Title: Gallus gallus TMEM11 – Transmembrane protein 11, mitochondrial

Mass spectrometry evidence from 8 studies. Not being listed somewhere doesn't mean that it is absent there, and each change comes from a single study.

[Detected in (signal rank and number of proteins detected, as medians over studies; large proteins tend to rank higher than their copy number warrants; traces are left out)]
liver — rank 1400 of 5300 (1 study)
DF-1 cells (Gallus gallus with Infectious bursal disease virus) — rank 1300 of 2900 (1 study)
midbrain — rank 1900 of 5800 (1 study)
DF-1 cells — rank 1500 of 2800 (1 study)
brain — rank 2500 of 6300 (1 study)
DT40 cells — rank 2400 of 5100 (2 studies, 1700 to 3200)
bursa of Fabricius (Gallus gallus with Reticuloendotheliosis virus) — rank 3900 of 5600 (1 study)

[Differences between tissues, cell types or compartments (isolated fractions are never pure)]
Gallus gallus embryo cells; migrasomes (collagen) vs cell body: 2.1× lower (n=3)
Gallus gallus embryo cells; migrasomes (trypsin) vs cell body: 1.4× lower (n=2)